# KLHL5 (Kelch-like protein 5) in Homo sapiens

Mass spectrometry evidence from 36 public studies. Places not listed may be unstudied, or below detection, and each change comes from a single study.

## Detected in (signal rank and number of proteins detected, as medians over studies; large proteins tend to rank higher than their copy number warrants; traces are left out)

  germinal vesicle oocytes  rank 3500 of 6000 (1 study)
  HAP1 cells  rank 4300 of 7100 (1 study)
  PANC-1 cells  rank 4500 of 7600 (2 studies, 4300 to 4800)
  LM2 cells  rank 4600 of 7400 (1 study)
  iPSC-derived astrocytes (Homo sapiens with JC polyomavirus)  rank 4800 of 7600 (1 study)
  HT-1080 cells  rank 5200 of 8900 (1 study)
  hTERT RPE-1 cells  rank 4900 of 7800 (2 studies, 4100 to 5800)
  OECM-1 cells  rank 4600 of 6700 (1 study)
  endothelial colony forming cells  rank 5200 of 8300 (1 study)
  lung endothelial cells  rank 5200 of 8500 (1 study)
  blood outgrowth endothelial cells  rank 5200 of 8300 (1 study)
  PC-3 cells  rank 5400 of 9000 (1 study)
  cardiac endothelial cells  rank 5300 of 8400 (1 study)
  kidney tubular epithelial cells  rank 5500 of 9200 (1 study)
  kidney endothelial cells  rank 5300 of 8500 (1 study)
  aortic endothelial cells  rank 5400 of 8600 (1 study)
  liver endothelial cells  rank 5400 of 8400 (1 study)
  brain endothelial cells  rank 5600 of 8500 (1 study)
  HUVEC  rank 5800 of 8500 (1 study)
  U2OS cells  rank 5900 of 8700 (1 study)
  PSN1 cells  rank 6000 of 8900 (1 study)
  LS180 cells  rank 7200 of 11000 (1 study)
  MDA-MB-468 cells  rank 7200 of 11000 (1 study)
  Huh7 cells  rank 7400 of 11000 (1 study)

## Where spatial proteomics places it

  cytosol, including cytoskeleton  HCC827 cells

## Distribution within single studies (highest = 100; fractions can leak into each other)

  HCC1954 cells 100, BT-549 cells 85, HCC1937 cells 68, HCC70 cells 65, down to LCC2 cells 32
  MDA-MB-231 cells 100, BT-549 cells 62, MDA-MB-468 cells 55, HCC2157 cells 39, down to MDA-MB-453 cells 27
  TALL-104 cells 100, MHH-CALL-2 cells 92, NALL-1 cells 84, MN-60 cells 83, down to LC4-1 cells 21
  RPE1 cells 100, U2OS cells 63, HCT116 cells 19, HEK293T cells 18

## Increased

  Torin vs DMSO [cultured human cells (FamC set)]: 2-fold (n=4)
  Torin plus ATR inhibitor vs Torin alone [cultured human cells (FamB set)]: 1.4-fold (n=4)
  FBL knockdown vs scrambled control, 48 h [cultured human cells]: 1.4-fold (n=3)
  FBL knockdown vs scrambled control, 96 h [cultured human cells]: 1.3-fold (n=3)
  PNPLA3-I148M vs wild-type PNPLA3 [human Hep3B hepatoma cells with endogenous PNPLA3 (HiBiT-tagged)]: 1.3-fold (n=8)
  day 14 of neuronal differentiation vs undifferentiated iPSCs [human KOLF2.1J iPSCs differentiated into neurons in culture]: 1.7-fold (n=5)
  day 28 of neuronal differentiation vs undifferentiated iPSCs [human KOLF2.1J iPSCs differentiated into neurons in culture]: 5.7-fold (n=5)
  day 3 vs day 0 of neuronal induction, 2D culture [human ReNcell neural stem cells differentiated into neurons]: 1.6-fold (n=2)
  day 8 vs day 0 of neuronal induction, 2D culture [human ReNcell neural stem cells differentiated into neurons]: 1.5-fold (n=2)
  day 18 vs day 0 of neuronal induction, 2D culture [human ReNcell neural stem cells differentiated into neurons]: 1.6-fold (n=2)
  day 8 vs day 0 of neuronal induction, 3D culture [human ReNcell neural stem cells differentiated into neurons]: 1.5-fold (n=2)
  day 18 vs day 0 of neuronal induction, 3D culture [human ReNcell neural stem cells differentiated into neurons]: 1.5-fold (n=2)
  48 h after enzymatic dissociation vs undissociated monolayer [human induced pluripotent stem cell-derived retinal pigment epithelium monolayers]: 1.4-fold (n=3)
  tRNALeu(TAA) transfection vs no tRNA, both with 100 nM camptothecin [human TOV-112D ovarian cancer cells treated with transfection reagent]: 1.7-fold (n=3)

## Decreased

  osteogenic induction for 14 days vs growth medium (day 0), mock control cells [human ASC/TERT1 adipose-derived mesenchymal stem cells carrying an empty vector]: 1.6-fold (n=3)
  NCGC-6782 (1 µM, 24 h) vs DMSO [human HT-1080 cells]: 2.1-fold (n=4)
  DMAG-17 (3 days) vs untreated [proliferative early-passage human IMR90 lung fibroblasts]: quantified only in untreated (n=3)
  compound T (48 h) vs DMSO [human LNCaP cells]: 1.7-fold (n=3)
  RMC-7977 (168 h) vs DMSO [human PANC-1 pancreatic cancer cells]: 1.8-fold (n=3)
  compound T (48 h) vs DMSO [human PC3 cells]: 1.9-fold (n=3)
  enlarged cells vs contact-inhibited cells, both in palbociclib for 6 days [human RPE1 cells arrested in G1 with palbociclib]: 1.3-fold (n=3)
  temozolomide for 3 days vs untreated [human U251 glioblastoma cells under continuous temozolomide treatment]: 2.3-fold (n=5)
  temozolomide for 6 days vs untreated [human U251 glioblastoma cells under continuous temozolomide treatment]: 3.6-fold (n=5)
  temozolomide for 10 days vs untreated [human U251 glioblastoma cells under continuous temozolomide treatment]: 1.7-fold (n=5)

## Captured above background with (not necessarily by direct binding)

  BirA-TRIM2 C60S dead vs BirA alone, both with proteasome inhibitor [streptavidin pull-downs of biotinylated AviTag-ubiquitin from human HEK293T cells co-expressing HA-BirA fusions]: 3-fold (n=4)

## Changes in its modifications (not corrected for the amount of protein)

  S456 phosphorylation (Q96PQ7): vvDD-IL2 vaccinia virus infection vs mock [human PANC-1 pancreatic carcinoma cells]: 2.4-fold lower (n=4)